## mexT Transcriptional regulator MexT, Pseudomonas putida [Q88J23]

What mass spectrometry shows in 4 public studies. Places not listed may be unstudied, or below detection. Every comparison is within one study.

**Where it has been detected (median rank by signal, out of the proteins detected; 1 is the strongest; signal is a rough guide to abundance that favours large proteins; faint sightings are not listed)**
  cultured cells: rank 1400 of 2100 (4 studies, 1300 to 1500)

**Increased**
  24 h vs 8 h in tubes [Pseudomonas putida KT2440 engineered strain 2595]: 2.6x (n=3)

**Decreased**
  p-coumarate added to D-alanine and L-malate vs D-alanine and L-malate alone [engineered Pseudomonas putida KT2440 strain grown in M9 minimal medium]: 2.8x (n=3)
  CRISPRi PP_0813+PP_0814+PP_0815 vs control strain [Pseudomonas putida KT2440 CRISPRi strains engineered for isoprenol production]: 9.8x (n=3)
  CRISPRi PP_0814+PP_0815+PP_1506 vs control strain [Pseudomonas putida KT2440 CRISPRi strains engineered for isoprenol production]: 11x (n=3)